# Sus scrofa MMRN1 (Multimerin 1) [F1RW71]

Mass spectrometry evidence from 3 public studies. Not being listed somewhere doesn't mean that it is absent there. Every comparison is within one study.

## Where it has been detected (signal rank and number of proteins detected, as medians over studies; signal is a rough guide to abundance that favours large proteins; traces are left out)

* artery: #1400 of 2100 (1 study)

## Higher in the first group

* abdominal sepsis with early APRV vs sham laparotomy, in blood plasma of female Yorkshire pigs depleted of abundant proteins, 36 h into the experiment: 1.8-fold (n=4)

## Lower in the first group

* 240 days vs 60 days of age, in backfat of Ningxiang barrow pigs: 1.7-fold (n=3)